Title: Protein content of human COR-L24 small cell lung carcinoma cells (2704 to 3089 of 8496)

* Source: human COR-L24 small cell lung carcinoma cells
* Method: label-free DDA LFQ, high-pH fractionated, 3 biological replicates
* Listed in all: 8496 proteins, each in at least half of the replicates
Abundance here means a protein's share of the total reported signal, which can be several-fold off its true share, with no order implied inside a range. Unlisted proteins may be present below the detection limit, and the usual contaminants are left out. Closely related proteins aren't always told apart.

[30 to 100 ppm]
{"Gene": "ABCB7", "Protein id": "O75027"}
{"Gene": "ACOT8", "Protein id": "O14734"}
{"Gene": "ACOX3", "Protein id": "O15254"}
{"Gene": "ACP2", "Protein id": "P11117"}
{"Gene": "ACVR2A", "Protein id": "P27037"}
{"Gene": "ADAM12", "Protein id": "O43184"}
{"Gene": "ADI1", "Protein id": "Q9BV57"}
{"Gene": "AGO1", "Protein id": "Q9UL18"}
{"Gene": "AGO2", "Protein id": "Q9UKV8"}
{"Gene": "AKAP13", "Protein id": "Q12802"}
{"Gene": "ALDH4A1", "Protein id": "P30038"}
{"Gene": "ALDH5A1", "Protein id": "P51649"}
{"Gene": "AP3S1", "Protein id": "Q92572"}
{"Gene": "APPL1", "Protein id": "Q9UKG1"}
{"Gene": "ARFIP1", "Protein id": "P53367"}
{"Gene": "ARHGAP18", "Protein id": "Q8N392"}
{"Gene": "ARHGEF18", "Protein id": "Q6ZSZ5"}
{"Gene": "ARID1A", "Protein id": "O14497"}
{"Gene": "ARPC3", "Protein id": "O15145"}
{"Gene": "AS3MT", "Protein id": "Q9HBK9"}
{"Gene": "ASAP1", "Protein id": "Q9ULH1"}
{"Gene": "ASH2L", "Protein id": "Q9UBL3"}
{"Gene": "ASPSCR1", "Protein id": "Q9BZE9"}
{"Gene": "ATG5", "Protein id": "Q9H1Y0"}
{"Gene": "ATG9A", "Protein id": "Q7Z3C6"}
{"Gene": "ATP11C", "Protein id": "Q8NB49"}
{"Gene": "ATP2B2", "Protein id": "Q01814"}
{"Gene": "ATP2B3", "Protein id": "Q16720"}
{"Gene": "ATP8A1", "Protein id": "Q9Y2Q0"}
{"Gene": "BCAM", "Protein id": "P50895"}
{"Gene": "BCS1L", "Protein id": "Q9Y276"}
{"Gene": "BNIP3L", "Protein id": "O60238"}
{"Gene": "BPNT1", "Protein id": "O95861"}
{"Gene": "BPTF", "Protein id": "Q12830"}
{"Gene": "BRD1", "Protein id": "O95696"}
{"Gene": "BRD2", "Protein id": "P25440"}
{"Gene": "BRSK2", "Protein id": "Q8IWQ3"}
{"Gene": "BYSL", "Protein id": "Q13895"}
{"Gene": "C17orf75", "Protein id": "Q9HAS0"}
{"Gene": "C1orf198", "Protein id": "Q9H425"}
{"Gene": "CAMK2D", "Protein id": "Q13557"}
{"Gene": "CAP2", "Protein id": "P40123"}
{"Gene": "CBR3", "Protein id": "O75828"}
{"Gene": "CCDC14", "Protein id": "Q49A88"}
{"Gene": "CCDC88A", "Protein id": "Q3V6T2"}
{"Gene": "CCDC88C", "Protein id": "Q9P219"}
{"Gene": "CD2BP2", "Protein id": "O95400"}
{"Gene": "CDC40", "Protein id": "O60508"}
{"Gene": "CDCA2", "Protein id": "Q69YH5"}
{"Gene": "CDH7", "Protein id": "Q9ULB5"}
{"Gene": "CDKN2AIP", "Protein id": "Q9NXV6"}
{"Gene": "CEP41", "Protein id": "Q9BYV8"}
{"Gene": "CFAP36", "Protein id": "Q96G28"}
{"Gene": "CGN", "Protein id": "Q9P2M7"}
{"Gene": "CHAMP1", "Protein id": "Q96JM3"}
{"Gene": "CHD2", "Protein id": "O14647"}
{"Gene": "CHD7", "Protein id": "Q9P2D1"}
{"Gene": "CHD8", "Protein id": "Q9HCK8"}
{"Gene": "CHID1", "Protein id": "Q9BWS9"}
{"Gene": "CHMP4A", "Protein id": "Q9BY43"}
{"Gene": "CHTF18", "Protein id": "Q8WVB6"}
{"Gene": "CIP2A", "Protein id": "Q8TCG1"}
{"Gene": "CLPP", "Protein id": "Q16740"}
{"Gene": "CLTA", "Protein id": "P09496"}
{"Gene": "CNN2", "Protein id": "Q99439"}
{"Gene": "CNOT7", "Protein id": "Q9UIV1"}
{"Gene": "COG3", "Protein id": "Q96JB2"}
{"Gene": "COG4", "Protein id": "Q9H9E3"}
{"Gene": "COG7", "Protein id": "P83436"}
{"Gene": "COMMD3", "Protein id": "Q9UBI1"}
{"Gene": "COPS8", "Protein id": "Q99627"}
{"Gene": "COQ8A", "Protein id": "Q8NI60"}
{"Gene": "COTL1", "Protein id": "Q14019"}
{"Gene": "CPM", "Protein id": "P14384"}
{"Gene": "CTNNA2", "Protein id": "P26232"}
{"Gene": "CWF19L1", "Protein id": "Q69YN2"}
{"Gene": "CYB5R4", "Protein id": "Q7L1T6"}
{"Gene": "DAD1", "Protein id": "P61803"}
{"Gene": "DCUN1D1", "Protein id": "Q96GG9"}
{"Gene": "DDX55", "Protein id": "Q8NHQ9"}
{"Gene": "DDX56", "Protein id": "Q9NY93"}
{"Gene": "DENND4A", "Protein id": "Q7Z401"}
{"Gene": "DHX29", "Protein id": "Q7Z478"}
{"Gene": "DIS3L2", "Protein id": "Q8IYB7"}
{"Gene": "DLL1", "Protein id": "O00548"}
{"Gene": "DMRT1", "Protein id": "Q9Y5R6"}
{"Gene": "DNAJA3", "Protein id": "Q96EY1"}
{"Gene": "DNAJC1", "Protein id": "Q96KC8"}
{"Gene": "DNAJC11", "Protein id": "Q9NVH1"}
{"Gene": "DOCK10", "Protein id": "Q96BY6"}
{"Gene": "DOCK6", "Protein id": "Q96HP0"}
{"Gene": "DPH2", "Protein id": "Q9BQC3"}
{"Gene": "DPP10", "Protein id": "Q8N608"}
{"Gene": "DUSP3", "Protein id": "P51452"}
{"Gene": "DYNC1I1", "Protein id": "O14576"}
{"Gene": "ECE1", "Protein id": "P42892"}
{"Gene": "ECPAS", "Protein id": "Q5VYK3"}
{"Gene": "EFCAB14", "Protein id": "O75071"}
{"Gene": "EFHD2", "Protein id": "Q96C19"}
{"Gene": "EHHADH", "Protein id": "Q08426"}
{"Gene": "ELAVL3", "Protein id": "Q14576"}
{"Gene": "EPS8", "Protein id": "Q12929"}
{"Gene": "ERCC3", "Protein id": "P19447"}
{"Gene": "ERCC6L", "Protein id": "Q2NKX8"}
{"Gene": "ERGIC2", "Protein id": "Q96RQ1"}
{"Gene": "ERI3", "Protein id": "O43414"}
{"Gene": "ETHE1", "Protein id": "O95571"}
{"Gene": "FABP3", "Protein id": "P05413"}
{"Gene": "FAM114A1", "Protein id": "Q8IWE2"}
{"Gene": "FAM20B", "Protein id": "O75063"}
{"Gene": "FAR1", "Protein id": "Q8WVX9"}
{"Gene": "FASTKD2", "Protein id": "Q9NYY8"}
{"Gene": "FBLN1", "Protein id": "P23142"}
{"Gene": "FBXO22", "Protein id": "Q8NEZ5"}
{"Gene": "FN3K", "Protein id": "Q9H479"}
{"Gene": "FN3KRP", "Protein id": "Q9HA64"}
{"Gene": "FNTA", "Protein id": "P49354"}
{"Gene": "FNTB", "Protein id": "P49356"}
{"Gene": "FYTTD1", "Protein id": "Q96QD9"}
{"Gene": "G3BP2", "Protein id": "Q9UN86"}
{"Gene": "GABPA", "Protein id": "Q06546"}
{"Gene": "GAK", "Protein id": "O14976"}
{"Gene": "GALNT16", "Protein id": "Q8N428"}
{"Gene": "GCSH", "Protein id": "P23434"}
{"Gene": "GDAP1", "Protein id": "Q8TB36"}
{"Gene": "GDAP1L1", "Protein id": "Q96MZ0"}
{"Gene": "GIGYF2", "Protein id": "Q6Y7W6"}
{"Gene": "GLRX5", "Protein id": "Q86SX6"}
{"Gene": "GOPC", "Protein id": "Q9HD26"}
{"Gene": "GPAA1", "Protein id": "O43292"}
{"Gene": "GRB2", "Protein id": "P62993"}
{"Gene": "GRWD1", "Protein id": "Q9BQ67"}
{"Gene": "GSPT2", "Protein id": "Q8IYD1"}
{"Gene": "HEBP1", "Protein id": "Q9NRV9"}
{"Gene": "HEBP2", "Protein id": "Q9Y5Z4"}
{"Gene": "HERC4", "Protein id": "Q5GLZ8"}
{"Gene": "HEXIM1", "Protein id": "O94992"}
{"Gene": "HPDL", "Protein id": "Q96IR7"}
{"Gene": "HS2ST1", "Protein id": "Q7LGA3"}
{"Gene": "IAH1", "Protein id": "Q2TAA2"}
{"Gene": "IGBP1", "Protein id": "P78318"}
{"Gene": "IGSF8", "Protein id": "Q969P0"}
{"Gene": "IKBKG", "Protein id": "Q9Y6K9"}
{"Gene": "INTS7", "Protein id": "Q9NVH2"}
{"Gene": "IQCB1", "Protein id": "Q15051"}
{"Gene": "IREB2", "Protein id": "P48200"}
{"Gene": "KAT7", "Protein id": "O95251"}
{"Gene": "KCNMA1", "Protein id": "Q12791"}
{"Gene": "KDM2A", "Protein id": "Q9Y2K7"}
{"Gene": "KIF20B", "Protein id": "Q96Q89"}
{"Gene": "KIRREL2", "Protein id": "Q6UWL6"}
{"Gene": "KYAT3", "Protein id": "Q6YP21"}
{"Gene": "LAMA5", "Protein id": "O15230"}
{"Gene": "LAMTOR5", "Protein id": "O43504"}
{"Gene": "LCLAT1", "Protein id": "Q6UWP7"}
{"Gene": "LGMN", "Protein id": "Q99538"}
{"Gene": "LIN7C", "Protein id": "Q9NUP9"}
{"Gene": "LMAN2L", "Protein id": "Q9H0V9"}
{"Gene": "LMBRD2", "Protein id": "Q68DH5"}
{"Gene": "LONRF2", "Protein id": "Q1L5Z9"}
{"Gene": "LRCH3", "Protein id": "Q96II8"}
{"Gene": "LRRC57", "Protein id": "Q8N9N7"}
{"Gene": "LRRC8A", "Protein id": "Q8IWT6"}
{"Gene": "LRRC8C", "Protein id": "Q8TDW0"}
{"Gene": "LRRFIP1", "Protein id": "Q32MZ4"}
{"Gene": "LSG1", "Protein id": "Q9H089"}
{"Gene": "LSM1", "Protein id": "O15116"}
{"Gene": "LTN1", "Protein id": "O94822"}
{"Gene": "LYPLA1", "Protein id": "O75608"}
{"Gene": "LYPLA2", "Protein id": "O95372"}
{"Gene": "MAN2A2", "Protein id": "P49641"}
{"Gene": "MB", "Protein id": "P02144"}
{"Gene": "MDK", "Protein id": "P21741"}
{"Gene": "MED23", "Protein id": "Q9ULK4"}
{"Gene": "MEPCE", "Protein id": "Q7L2J0"}
{"Gene": "METAP1", "Protein id": "P53582"}
{"Gene": "MFAP4", "Protein id": "P55083"}
{"Gene": "MGST1", "Protein id": "P10620"}
{"Gene": "MIA2", "Protein id": "Q96PC5"}
{"Gene": "MINPP1", "Protein id": "Q9UNW1"}
{"Gene": "MIX23", "Protein id": "Q4VC31"}
{"Gene": "MLXIPL", "Protein id": "Q9NP71"}
{"Gene": "MMAB", "Protein id": "Q96EY8"}
{"Gene": "MMP14", "Protein id": "P50281"}
{"Gene": "MOB4", "Protein id": "Q9Y3A3"}
{"Gene": "MORF4L1", "Protein id": "Q9UBU8"}
{"Gene": "MPHOSPH8", "Protein id": "Q99549"}
{"Gene": "MPP7", "Protein id": "Q5T2T1"}
{"Gene": "MRPL19", "Protein id": "P49406"}
{"Gene": "MRPL44", "Protein id": "Q9H9J2"}
{"Gene": "MRPS35", "Protein id": "P82673"}
{"Gene": "MT-ATP6", "Protein id": "P00846"}
{"Gene": "MTMR4", "Protein id": "Q9NYA4"}
{"Gene": "MTPAP", "Protein id": "Q9NVV4"}
{"Gene": "MTPN", "Protein id": "P58546"}
{"Gene": "MYCBP", "Protein id": "Q99417"}
{"Gene": "NAA10", "Protein id": "P41227"}
{"Gene": "NADK2", "Protein id": "Q4G0N4"}
{"Gene": "NAPB", "Protein id": "Q9H115"}
{"Gene": "NBEA", "Protein id": "Q8NFP9"}
{"Gene": "NCEH1", "Protein id": "Q6PIU2"}
{"Gene": "NDUFA11", "Protein id": "Q86Y39"}
{"Gene": "NDUFA4", "Protein id": "O00483"}
{"Gene": "NDUFS6", "Protein id": "O75380"}
{"Gene": "NEBL", "Protein id": "O76041"}
{"Gene": "NELFA", "Protein id": "Q9H3P2"}
{"Gene": "NELFE", "Protein id": "P18615"}
{"Gene": "NF1", "Protein id": "P21359"}
{"Gene": "NFASC", "Protein id": "O94856"}
{"Gene": "NFIA", "Protein id": "Q12857"}
{"Gene": "NIP7", "Protein id": "Q9Y221"}
{"Gene": "NIPSNAP1", "Protein id": "Q9BPW8"}
{"Gene": "NKRF", "Protein id": "O15226"}
{"Gene": "NLN", "Protein id": "Q9BYT8"}
{"Gene": "NOC2L", "Protein id": "Q9Y3T9"}
{"Gene": "NOL11", "Protein id": "Q9H8H0"}
{"Gene": "NOSIP", "Protein id": "Q9Y314"}
{"Gene": "NR3C1", "Protein id": "P04150"}
{"Gene": "NSD3", "Protein id": "Q9BZ95"}
{"Gene": "NSUN5", "Protein id": "Q96P11"}
{"Gene": "NT5C", "Protein id": "Q8TCD5"}
{"Gene": "NT5DC1", "Protein id": "Q5TFE4"}
{"Gene": "NT5DC2", "Protein id": "Q9H857"}
{"Gene": "NUDT14", "Protein id": "O95848"}
{"Gene": "NUDT16", "Protein id": "Q96DE0"}
{"Gene": "NUF2", "Protein id": "Q9BZD4"}
{"Gene": "NUP35", "Protein id": "Q8NFH5"}
{"Gene": "ORC2", "Protein id": "Q13416"}
{"Gene": "ORC5", "Protein id": "O43913"}
{"Gene": "OSBPL9", "Protein id": "Q96SU4"}
{"Gene": "OTUD6B", "Protein id": "Q8N6M0"}
{"Gene": "PAFAH1B2", "Protein id": "P68402"}
{"Gene": "PAK1", "Protein id": "Q13153"}
{"Gene": "PAK4", "Protein id": "O96013"}
{"Gene": "PATJ", "Protein id": "Q8NI35"}
{"Gene": "PBDC1", "Protein id": "Q9BVG4"}
{"Gene": "PBXIP1", "Protein id": "Q96AQ6"}
{"Gene": "PCIF1", "Protein id": "Q9H4Z3"}
{"Gene": "PCYT2", "Protein id": "Q99447"}
{"Gene": "PDE12", "Protein id": "Q6L8Q7"}
{"Gene": "PDHX", "Protein id": "O00330"}
{"Gene": "PDK3", "Protein id": "Q15120"}
{"Gene": "PGAP1", "Protein id": "Q75T13"}
{"Gene": "PHF14", "Protein id": "O94880"}
{"Gene": "PHLDB2", "Protein id": "Q86SQ0"}
{"Gene": "PHPT1", "Protein id": "Q9NRX4"}
{"Gene": "PIGK", "Protein id": "Q92643"}
{"Gene": "PKN1", "Protein id": "Q16512"}
{"Gene": "PM20D2", "Protein id": "Q8IYS1"}
{"Gene": "PML", "Protein id": "P29590"}
{"Gene": "PODXL", "Protein id": "O00592"}
{"Gene": "POLDIP2", "Protein id": "Q9Y2S7"}
{"Gene": "POLR1G", "Protein id": "O15446"}
{"Gene": "POM121", "Protein id": "Q96HA1"}
{"Gene": "PPAN", "Protein id": "Q9NQ55"}
{"Gene": "PPIH", "Protein id": "O43447"}
{"Gene": "PPIL4", "Protein id": "Q8WUA2"}
{"Gene": "PPIP5K2", "Protein id": "O43314"}
{"Gene": "PPP2R1B", "Protein id": "P30154"}
{"Gene": "PPP4R2", "Protein id": "Q9NY27"}
{"Gene": "PPP6C", "Protein id": "O00743"}
{"Gene": "PRKAG1", "Protein id": "P54619"}
{"Gene": "PRKCZ", "Protein id": "Q05513"}
{"Gene": "PSEN1", "Protein id": "P49768"}
{"Gene": "PSMD9", "Protein id": "O00233"}
{"Gene": "PTGES2", "Protein id": "Q9H7Z7"}
{"Gene": "PTGIS", "Protein id": "Q16647"}
{"Gene": "PTGR2", "Protein id": "Q8N8N7"}
{"Gene": "PTPRJ", "Protein id": "Q12913"}
{"Gene": "PUM2", "Protein id": "Q8TB72"}
{"Gene": "PUS1", "Protein id": "Q9Y606"}
{"Gene": "QSOX2", "Protein id": "Q6ZRP7"}
{"Gene": "RAB22A", "Protein id": "Q9UL26"}
{"Gene": "RAB2B", "Protein id": "Q8WUD1"}
{"Gene": "RABGAP1", "Protein id": "Q9Y3P9"}
{"Gene": "RABL6", "Protein id": "Q3YEC7"}
{"Gene": "RB1CC1", "Protein id": "Q8TDY2"}
{"Gene": "RBM26", "Protein id": "Q5T8P6"}
{"Gene": "RBM28", "Protein id": "Q9NW13"}
{"Gene": "RBM34", "Protein id": "P42696"}
{"Gene": "RELA", "Protein id": "Q04206"}
{"Gene": "RGL2", "Protein id": "O15211"}
{"Gene": "RNASEH2C", "Protein id": "Q8TDP1"}
{"Gene": "RNF214", "Protein id": "Q8ND24"}
{"Gene": "RNF31", "Protein id": "Q96EP0"}
{"Gene": "RPL39P5/RPL39", "Protein id": "Q59GN2"}
{"Gene": "RPS15", "Protein id": "P62841"}
{"Gene": "RRS1", "Protein id": "Q15050"}
{"Gene": "SCAF1", "Protein id": "Q9H7N4"}
{"Gene": "SCAMP4", "Protein id": "Q969E2"}
{"Gene": "SCG3", "Protein id": "Q8WXD2"}
{"Gene": "SEC24A", "Protein id": "O95486"}
{"Gene": "SEC61B", "Protein id": "P60468"}
{"Gene": "SERINC3", "Protein id": "Q13530"}
{"Gene": "SEZ6L", "Protein id": "Q9BYH1"}
{"Gene": "SEZ6L2", "Protein id": "Q6UXD5"}
{"Gene": "SIRT1", "Protein id": "Q96EB6"}
{"Gene": "SLC25A22", "Protein id": "Q9H936"}
{"Gene": "SLC27A2", "Protein id": "O14975"}
{"Gene": "SLC35B2", "Protein id": "Q8TB61"}
{"Gene": "SLC44A1", "Protein id": "Q8WWI5"}
{"Gene": "SLC4A1AP", "Protein id": "Q9BWU0"}
{"Gene": "SLC8A2", "Protein id": "Q9UPR5"}
{"Gene": "SLCO4C1", "Protein id": "Q6ZQN7"}
{"Gene": "SNRPC", "Protein id": "P09234"}
{"Gene": "SNRPF", "Protein id": "P62306"}
{"Gene": "SORL1", "Protein id": "Q92673"}
{"Gene": "SPINT1", "Protein id": "O43278"}
{"Gene": "SPTLC1", "Protein id": "O15269"}
{"Gene": "SPTLC2", "Protein id": "O15270"}
{"Gene": "SQSTM1", "Protein id": "Q13501"}
{"Gene": "SRPK1", "Protein id": "Q96SB4"}
{"Gene": "STAG1", "Protein id": "Q8WVM7"}
{"Gene": "STAM2", "Protein id": "O75886"}
{"Gene": "STMN3", "Protein id": "Q9NZ72"}
{"Gene": "STRIP1", "Protein id": "Q5VSL9"}
{"Gene": "STRN4", "Protein id": "Q9NRL3"}
{"Gene": "STX5", "Protein id": "Q13190"}
{"Gene": "SUMF2", "Protein id": "Q8NBJ7"}
{"Gene": "SUZ12", "Protein id": "Q15022"}
{"Gene": "SYN1", "Protein id": "P17600"}
{"Gene": "SYNJ1", "Protein id": "O43426"}
{"Gene": "TAF2", "Protein id": "Q6P1X5"}
{"Gene": "TANC2", "Protein id": "Q9HCD6"}
{"Gene": "TBC1D17", "Protein id": "Q9HA65"}
{"Gene": "TBL2", "Protein id": "Q9Y4P3"}
{"Gene": "TC2N", "Protein id": "Q8N9U0"}
{"Gene": "TFB1M", "Protein id": "Q8WVM0"}
{"Gene": "TIMELESS", "Protein id": "Q9UNS1"}
{"Gene": "TIMM9", "Protein id": "Q9Y5J7"}
{"Gene": "TJAP1", "Protein id": "Q5JTD0"}
{"Gene": "TK1", "Protein id": "P04183"}
{"Gene": "TLE3", "Protein id": "Q04726"}
{"Gene": "TMED2", "Protein id": "Q15363"}
{"Gene": "TMEM106B", "Protein id": "Q9NUM4"}
{"Gene": "TMEM132E", "Protein id": "Q6IEE7"}
{"Gene": "TMEM214", "Protein id": "Q6NUQ4"}
{"Gene": "TMEM30A", "Protein id": "Q9NV96"}
{"Gene": "TMEM59L", "Protein id": "Q9UK28"}
{"Gene": "TMF1", "Protein id": "P82094"}
{"Gene": "TMPRSS3", "Protein id": "P57727"}
{"Gene": "TNIP1", "Protein id": "Q15025"}
{"Gene": "TOR1AIP1", "Protein id": "Q5JTV8"}
{"Gene": "TOR1AIP2", "Protein id": "Q8NFQ8"}
{"Gene": "TP53RK", "Protein id": "Q96S44"}
{"Gene": "TRADD", "Protein id": "Q15628"}
{"Gene": "TRIM32", "Protein id": "Q13049"}
{"Gene": "TRMT1L", "Protein id": "Q7Z2T5"}
{"Gene": "TRUB1", "Protein id": "Q8WWH5"}
{"Gene": "TSPAN3", "Protein id": "O60637"}
{"Gene": "TST", "Protein id": "Q16762"}
{"Gene": "TXLNG", "Protein id": "Q9NUQ3"}
{"Gene": "UBL4A", "Protein id": "P11441"}
{"Gene": "UBLCP1", "Protein id": "Q8WVY7"}
{"Gene": "UCHL3", "Protein id": "P15374"}
{"Gene": "UFSP2", "Protein id": "Q9NUQ7"}
{"Gene": "URI1", "Protein id": "O94763"}
{"Gene": "USP8", "Protein id": "P40818"}
{"Gene": "UTP4", "Protein id": "Q969X6"}
{"Gene": "VAC14", "Protein id": "Q08AM6"}
{"Gene": "VAMP2", "Protein id": "P63027"}
{"Gene": "VAMP3", "Protein id": "Q15836"}
{"Gene": "VIPAS39", "Protein id": "Q9H9C1"}
{"Gene": "VPS16", "Protein id": "Q9H269"}
{"Gene": "VPS28", "Protein id": "Q9UK41"}
{"Gene": "VPS4A", "Protein id": "Q9UN37"}
{"Gene": "VWA5B2", "Protein id": "Q8N398"}
{"Gene": "WAPL", "Protein id": "Q7Z5K2"}
{"Gene": "WASF1", "Protein id": "Q92558"}
{"Gene": "WDR18", "Protein id": "Q9BV38"}
{"Gene": "WDR26", "Protein id": "Q9H7D7"}
{"Gene": "WDR33", "Protein id": "Q9C0J8"}
{"Gene": "WDR43", "Protein id": "Q15061"}
{"Gene": "WDR45B", "Protein id": "Q5MNZ6"}
{"Gene": "WDR46", "Protein id": "O15213"}
{"Gene": "WNK3", "Protein id": "Q9BYP7"}
{"Gene": "YIPF4", "Protein id": "Q9BSR8"}
{"Gene": "YTHDC2", "Protein id": "Q9H6S0"}
{"Gene": "ZC3HAV1L", "Protein id": "Q96H79"}
{"Gene": "ZDHHC5", "Protein id": "Q9C0B5"}
{"Gene": "ZMYND8", "Protein id": "Q9ULU4"}
{"Gene": "ZNF185", "Protein id": "O15231"}
{"Gene": "ZNF207", "Protein id": "O43670"}
{"Gene": "ZNF318", "Protein id": "Q5VUA4"}
{"Gene": "ZNF362", "Protein id": "Q5T0B9"}
{"Gene": "ZZEF1", "Protein id": "O43149"}